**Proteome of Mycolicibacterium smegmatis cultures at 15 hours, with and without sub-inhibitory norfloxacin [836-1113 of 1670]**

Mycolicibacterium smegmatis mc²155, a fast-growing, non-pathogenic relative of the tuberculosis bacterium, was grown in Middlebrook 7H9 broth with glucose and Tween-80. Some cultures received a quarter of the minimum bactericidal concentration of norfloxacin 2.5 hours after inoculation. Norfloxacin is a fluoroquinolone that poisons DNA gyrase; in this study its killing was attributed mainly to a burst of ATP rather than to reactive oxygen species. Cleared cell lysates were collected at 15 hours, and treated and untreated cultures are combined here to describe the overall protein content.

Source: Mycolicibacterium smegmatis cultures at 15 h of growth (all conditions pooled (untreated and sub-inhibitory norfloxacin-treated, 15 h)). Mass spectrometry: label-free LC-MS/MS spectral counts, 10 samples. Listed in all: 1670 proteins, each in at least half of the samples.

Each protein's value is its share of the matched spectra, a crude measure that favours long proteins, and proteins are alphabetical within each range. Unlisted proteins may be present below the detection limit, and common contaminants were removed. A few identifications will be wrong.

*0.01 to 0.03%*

| gene name | protein |
| --- | --- |
| ackA | Acetate kinase |
| argG | Argininosuccinate synthase |
| aroQ | 3-dehydroquinate dehydratase, type II |
| arsC | arsenate reductase |
| aspS | Aspartate--tRNA(Asp/Asn) ligase |
| carA | carbamoyl-phosphate synthase, small subunit |
| cinA | CinA-like protein |
| cpfC | Coproporphyrin III ferrochelatase |
| cwsA | Cell wall synthesis protein CwsA |
| cysA | sulfate ABC transporter, ATP-binding protein |
| cysM | cysteine synthase B |
| dcd | dCTP deaminase, dUMP-forming |
| def | Peptide deformylase |
| deoC | deoxyribose-phosphate aldolase |
| dhaK | dihydroxyacetone kinase, DhaK subunit |
| dthD | D-threitol dehydrogenase |
| fadD19 | Medium/long-chain-fatty-acid--CoA/3-oxocholest-4-en-26-oate--CoA ligase |
| fmt | Methionyl-tRNA formyltransferase |
| gatC | Aspartyl/glutamyl-tRNA(Asn/Gln) amidotransferase subunit C |
| glgC | Glucose-1-phosphate adenylyltransferase |
| glmM | Phosphoglucosamine mutase |
| hisE | Phosphoribosyl-ATP pyrophosphatase |
| hisI | Phosphoribosyl-AMP cyclohydrolase |
| hutU | Urocanate hydratase |
| hypC | hydrogenase assembly chaperone HypC/HupF |
| ispF | 2C-methyl-D-erythritol 2,4-cyclodiphosphate synthase |
| ksgA | dimethyladenosine transferase |
| lepA | GTP-binding protein LepA |
| lepB | signal peptidase I |
| ltaE | L-threonine aldolase, low-specificity |
| map | methionine aminopeptidase, type I |
| mftC | Mycofactocin maturase MftC |
| moaC | molybdenum cofactor biosynthesis protein C |
| MSMEG_0033 | protein phosphatase 2C |
| MSMEG_0058 | Secretion protein EspD |
| MSMEG_0077 | ESX-1 secretion-associated protein |
| MSMEG_0080 | ESX-1 secretion-associated protein EspH |
| MSMEG_0085 | PTS system, Fru family protein, IIABC components |
| MSMEG_0086 | 1-phosphofructokinase |
| MSMEG_0093 | Putative S-adenosyl-L-methionine-dependent methyltransferase MSMEG_0093 |
| MSMEG_0097 | Oxidoreductase, zinc-binding dehydrogenase family protein |
| MSMEG_0166 | GntR-family protein transcriptional regulator |
| MSMEG_0187 | acetyltransferase |
| MSMEG_0215 | YhhW family protein |
| MSMEG_0261 | p40 protein |
| MSMEG_0282 | Ethyl tert-butyl ether degradation protein EthD |
| MSMEG_0339 | FMN-dependent monooxygenase |
| MSMEG_0369 | DUF4194 domain-containing protein |
| MSMEG_0394 | Uncharacterized protein |
| MSMEG_0415 | NADH-fmn oxidoreductase |
| MSMEG_0435 | allophanate hydrolase subunit 2 |
| MSMEG_0441 | Mycothiol-dependent maleylpyruvate isomerase metal-binding domain-containing protein |
| MSMEG_0443 | Hydrolase, carbon-nitrogen family protein |
| MSMEG_0447 | Uncharacterized protein |
| MSMEG_0455 | aldehyde dehydrogenase |
| MSMEG_0603 | putative acyl-CoA dehydrogenase |
| MSMEG_0629 | trans-aconitate 2-methyltransferase |
| MSMEG_0640 | oligopeptide transport ATP-binding protein OppD |
| MSMEG_0686 | oxidoreductase |
| MSMEG_0741 | Luciferase-like domain-containing protein |
| MSMEG_0782 | aminotransferase class-III |
| MSMEG_0806 | Hydrolase |
| MSMEG_0834 | tuberculin related peptide |
| MSMEG_0867 | Hydrolase |
| MSMEG_0882 | Uncharacterized protein |
| MSMEG_0884 | glyoxalase family protein |
| MSMEG_0894 | dihydrodipicolinate reductase |
| MSMEG_0978 | Aminotransferase, class V superfamily protein |
| MSMEG_0983 | two-component system response regulator |
| MSMEG_1016 | Secreted protein |
| MSMEG_1021 | Glyoxalase/bleomycin resistance protein/dioxygenase |
| MSMEG_1030 | Monooxygenase |
| MSMEG_1042 | Intersectin-EH binding protein Ibp1 |
| MSMEG_1066 | Uncharacterized protein |
| MSMEG_1076 | Acid stress chaperone HdeA |
| MSMEG_1089 | Uncharacterized protein |
| MSMEG_1097 | glycosyl transferase, group 2 family protein |
| MSMEG_1108 | Hydrolase, alpha/beta fold family protein |
| MSMEG_1112 | aconitate hydratase, putative |
| MSMEG_1133 | bifunctional short chain isoprenyl diphosphate synthase |
| MSMEG_1136 | Secreted protein |
| MSMEG_1157 | short chain dehydrogenase |
| MSMEG_1236 | Mpr protein |
| MSMEG_1255 | UvrD/Rep helicase |
| MSMEG_1296 | Uricase |
| MSMEG_1340 | UPF0336 protein MSMEG_1340 |
| MSMEG_1350 | cyclopropane-fatty-acyl-phospholipid synthase 1 |
| MSMEG_1393 | Threonine rich protein |
| MSMEG_1403 | cutinase superfamily protein |
| MSMEG_1410 | carveol dehydrogenase |
| MSMEG_1475 | Luciferase-like domain-containing protein |
| MSMEG_1480 | Putative S-adenosyl-L-methionine-dependent methyltransferase MSMEG_1480/MSMEI_1444 |
| MSMEG_1529 | serine esterase, cutinase family protein |
| MSMEG_1550 | PduH protein |
| MSMEG_1642 | ABC transporter, ATP-binding protein |
| MSMEG_1679 | Peptidase M20 domain-containing protein 2 |
| MSMEG_1703 | amidohydrolase |
| MSMEG_1734 | Gamma-glutamylcyclotransferase |
| MSMEG_1758 | Uncharacterized protein |
| MSMEG_1794 | dehydrogenase |
| MSMEG_1823 | TIGR03089 family protein |
| MSMEG_1824 | transcriptional regulator, LytR family protein |
| MSMEG_1868 | Uncharacterized protein |
| MSMEG_1932 | MmpS3 protein |
| MSMEG_1945 | ion channel membrane protein |
| MSMEG_1946 | NADH pyrophosphatase |
| MSMEG_2010 | stress responsive A/B Barrel Domain superfamily protein |
| MSMEG_2029 | 3-ketoacyl-ACP/CoA redutase |
| MSMEG_2045 | Monoxygenase |
| MSMEG_2070 | acyl-CoA dehydrogenase family protein |
| MSMEG_2072 | 3-hydroxy-3-methylglutaryl-CoA lyase |
| MSMEG_2074 | AB hydrolase-1 domain-containing protein |
| MSMEG_2083 | inositol monophosphatase |
| MSMEG_2112 | secreted protein |
| MSMEG_2122 | dihydroxyacetone kinase, L subunit |
| MSMEG_2163 | aldehyde dehydrogenase |
| MSMEG_2174 | superfamily protein I DNA or RNA helicase |
| MSMEG_2201 | ZbpA protein |
| MSMEG_2224 | acetyl-CoA C-acyltransferase |
| MSMEG_2279 | 3-hydroxyacyl-CoA dehydrogenase type-2 |
| MSMEG_2353 | secreted protein |
| MSMEG_2397 | transcriptional regulatory protein, AsnC family protein |
| MSMEG_2431 | amidohydrolase 3 |
| MSMEG_2451 | HAD-superfamily protein hydrolase, subfamily protein IIA |
| MSMEG_2458 | SsuA/THI5-like domain-containing protein |
| MSMEG_2529 | glyoxylate reductase |
| MSMEG_2539 | thiopurine S-methyltransferase (tpmt) superfamily protein |
| MSMEG_2614 | ElaA protein |
| MSMEG_2622 | Conserved hypothetical alanine rich protein |
| MSMEG_2652 | iron repressor protein |
| MSMEG_2700 | DUF3046 domain-containing protein |
| MSMEG_2728 | glutamate transport ATP-binding protein GluA |
| MSMEG_2738 | biotin sulfoxide reductase |
| MSMEG_2754 | DUF3039 domain-containing protein |
| MSMEG_2756 | DUF7455 domain-containing protein |
| MSMEG_2769 | TrkB protein |
| MSMEG_2787 | putative riboflavin biosynthesis protein RibD |
| MSMEG_2850 | mycobacterial family protein 11 protein |
| MSMEG_2963 | bacterial extracellular solute-binding protein, family protein 5 |
| MSMEG_2982 | putative periplasmic binding protein |
| MSMEG_3056 | ABC transporter ATP-binding protein |
| MSMEG_3144 | putative membrane protein |
| MSMEG_3155 | band 7 protein |
| MSMEG_3226 | glutamate synthase, NADH/nadph, small subunit |
| MSMEG_3238 | 3-mercaptopyruvate sulfurtransferase |
| MSMEG_3240 | DNA-binding response regulator, LuxR family protein |
| MSMEG_3259 | acyl-CoA dehydrogenase |
| MSMEG_3380 | pyridoxamine 5'-phosphate oxidase-related, FMN-binding |
| MSMEG_3477 | possible inv protein |
| MSMEG_3492 | phosphodiesterase |
| MSMEG_3513 | enhanced intracellular survival protein |
| MSMEG_3532 | serine/threonine dehydratase family protein |
| MSMEG_3543 | soluble secreted antigen MPT53 |
| MSMEG_3602 | ribose transport ATP-binding protein RbsA |
| MSMEG_3608 | acetyl-CoA acetyltransferase |
| MSMEG_3609 | hydride transferase 1 |
| MSMEG_3626 |  |
| MSMEG_3628 | ComA operon protein 2 |
| MSMEG_3645 | BFN domain-containing protein |
| MSMEG_3657 | succinate dehydrogenase |
| MSMEG_3733 | Glutathione peroxidase |
| MSMEG_3741 | transcriptional regulator |
| MSMEG_3745 | MutT/nudix family protein |
| MSMEG_3752 | Uncharacterized protein |
| MSMEG_3754 | TPR-repeat-containing protein |
| MSMEG_3766 | Uncharacterized protein |
| MSMEG_3804 | Phage shock protein A (IM30) |
| MSMEG_3829 | Esterase |
| MSMEG_3839 | DNA polymerase I |
| MSMEG_4043 | amidohydrolase 2 |
| MSMEG_4195 | Uncharacterized protein |
| MSMEG_4232 |  |
| MSMEG_4261 | ubiquinol-cytochrome c reductase cytochrome c subunit |
| MSMEG_4262 | ubiquinol-cytochrome c reductase iron-sulfur subunit |
| MSMEG_4329 | propionyl-CoA carboxylase beta chain |
| MSMEG_4399 | Mucin |
| MSMEG_4568 | ribonuclease Z |
| MSMEG_4595 | probable serine/threonine-protein kinase PknH, putative |
| MSMEG_4664 | IolD protein |
| MSMEG_4681 | DUF1542 domain-containing protein |
| MSMEG_4686 | putative oxidoreductase YdbC |
| MSMEG_4723 | Helicase HerA-like C-terminal domain-containing protein |
| MSMEG_4826 | putative acyl-CoA dehydrogenase |
| MSMEG_4934 | ATP:cob(I)alamin adenosyltransferase |
| MSMEG_4977 | 3'(2'),5-bisphosphonucleoside 3'(2')-phosphohydrolase |
| MSMEG_4999 | bacterial extracellular solute-binding protein, family protein 5 |
| MSMEG_5015 | secreted protein |
| MSMEG_5021 | alcohol dehydrogenase, zinc-containing |
| MSMEG_5058 | ABC transporter, ATP-binding protein SugC |
| MSMEG_5087 | Cytokinin riboside 5'-monophosphate phosphoribohydrolase |
| MSMEG_5114 | acyl-CoA synthase |
| MSMEG_5130 | Probable monoacyl phosphatidylinositol tetramannoside-binding protein LpqW |
| MSMEG_5185 | enoyl-CoA hydratase PaaB |
| MSMEG_5209 | Hydrolase, alpha/beta fold family protein |
| MSMEG_5245 | universal stress protein family protein |
| MSMEG_5352 | N-acetyltransferase domain-containing protein |
| MSMEG_5355 | Uncharacterized protein |
| MSMEG_5401 | Polyketide cyclase / dehydrase and lipid transport |
| MSMEG_5478 | hydroxypyruvate isomerase, putative |
| MSMEG_5521 | acetyl-CoA acetyltransferase |
| MSMEG_5536 | Intracellular chorismate mutase |
| MSMEG_5614 | 3-keto-5-aminohexanoate cleavage enzyme |
| MSMEG_5617 | immunogenic protein MPT63 |
| MSMEG_5629 | SMP-30/Gluconolactonase/LRE-like region domain-containing protein |
| MSMEG_5642 | acetyl-coenzyme a carboxylase carboxyl transferase |
| MSMEG_5666 | DUF2630 domain-containing protein |
| MSMEG_5676 | citrate synthase |
| MSMEG_5695 | glutathione S-transferase |
| MSMEG_5702 | molybdenum cofactor synthesis domain protein |
| MSMEG_5707 | cupin domain protein |
| MSMEG_5726 | Uncharacterized protein |
| MSMEG_5827 | glyoxalase family protein |
| MSMEG_5873 | Uncharacterized protein |
| MSMEG_5884 | 3-hydroxyisobutyrate dehydrogenase family protein |
| MSMEG_5904 | conserved domain protein |
| MSMEG_6002 | coenzyme A transferase, subunit A |
| MSMEG_6036 | Biphenyl-2,3-diol 1,2-dioxygenase |
| MSMEG_6129 | Histidine kinase/HSP90-like ATPase domain-containing protein |
| MSMEG_6190 | metallo-beta-lactamase family protein |
| MSMEG_6203 | cysteine synthase/cystathionine beta-synthase family protein |
| MSMEG_6292 | transcription elongation factor GreA |
| MSMEG_6319 | penicillin-binding protein, transpeptidase |
| MSMEG_6328 | tRNA adenosine deaminase |
| MSMEG_6399 | antigen 85-C |
| MSMEG_6407 | Cof-like hydrolase |
| MSMEG_6454 | Luciferase-like domain-containing protein |
| MSMEG_6471 | glycine/D-amino acid oxidase |
| MSMEG_6485 | ATP binding protein |
| MSMEG_6541 | anti-sigma factor antagonist |
| MSMEG_6596 | 5,10-methylenetetrahydrofolate reductase |
| MSMEG_6616 | S-(hydroxymethyl)glutathione dehydrogenase |
| MSMEG_6663 | C5-O-methyltransferase |
| MSMEG_6665 | integral membrane protein |
| MSMEG_6743 | lactoylglutathione lyase |
| MSMEG_6747 | oxidoreductase |
| MSMEG_6772 | homoserine O-acetyltransferase |
| MSMEG_6874 | aldehyde dehydrogenase |
| MSMEG_6875 | endoribonuclease L-PSP family protein |
| MSMEG_6892 | replicative DNA helicase |
| msrA | methionine-S-sulfoxide reductase |
| mtnP | S-methyl-5'-thioadenosine phosphorylase |
| murB | UDP-N-acetylenolpyruvoylglucosamine reductase |
| nadC | nicotinate-nucleotide pyrophosphorylase |
| nagA | N-acetylglucosamine-6-phosphate deacetylase |
| nagB | Glucosamine-6-phosphate deaminase |
| ndh | NADH dehydrogenase |
| nusA | transcription termination factor NusA |
| otsA | Trehalose-6-phosphate synthase |
| pE | Acyltransferase PE |
| pknB | Serine/threonine-protein kinase PknB |
| prrA | DNA-binding response regulator PrrA |
| pruA | 1-pyrroline-5-carboxylate dehydrogenase |
| purE | phosphoribosylaminoimidazole carboxylase, catalytic subunit |
| purQ | phosphoribosylformylglycinamidine synthase I |
| rbfA | Ribosome-binding factor A |
| regX3 | Sensory transduction protein RegX3 |
| ribE | riboflavin synthase, alpha subunit |
| rnc | Ribonuclease 3 |
| rph | Ribonuclease PH |
| rplN | Large ribosomal subunit protein uL14 |
| rplP | Large ribosomal subunit protein uL16 |
| rpsK | Small ribosomal subunit protein uS11 |
| rpsR2 | Small ribosomal subunit protein bS18B |
| rpsT | Small ribosomal subunit protein bS20 |
| tesB | acyl-CoA thioesterase II |
| thpD | ectoine hydroxylase |
| thrB | Homoserine kinase |
| treS | Trehalose synthase/amylase TreS |
| treZ | malto-oligosyltrehalose trehalohydrolase |
| tsaD | tRNA N6-adenosine threonylcarbamoyltransferase |
| tylF | Macrocin-O-methyltransferase |
| ureA | Urease subunit gamma |
| ureG | urease accessory protein UreG |
| uvrA | excinuclease ABC, A subunit |
| whiA | Probable cell division protein WhiA |
| wrbA | NAD(P)H:quinone oxidoreductase, type IV |
| xylA | xylose isomerase |
| ybeY | Endoribonuclease YbeY |